## Pseudomonas aeruginosa Probable 2-OH-lauroyltransferase (PA0011)

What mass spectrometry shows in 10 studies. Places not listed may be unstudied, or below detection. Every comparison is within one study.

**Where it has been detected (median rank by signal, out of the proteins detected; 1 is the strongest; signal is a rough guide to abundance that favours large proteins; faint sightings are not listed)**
- cultured cells (Pseudomonas aeruginosa with Pseudomonas phage WCHPA-P1) | rank 640 of 3400 (1 study)
- cultured cells | rank 1300 of 3100 (8 studies, middle half 1100 to 1400)
- cultured cells (Pseudomonas aeruginosa with Pseudomonas phage phiKZ) | rank 1400 of 3000 (2 studies, 1100 to 1800)
- intracellular in epithelial cells (Pseudomonas aeruginosa with Homo sapiens) | rank 2500 of 4200 (1 study)

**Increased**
- carbenicillin (4 h) vs untreated 4 h control [Pseudomonas aeruginosa clinical isolate LESB58 grown in cation-adjusted Mueller-Hinton broth]: 2.2× (n=4)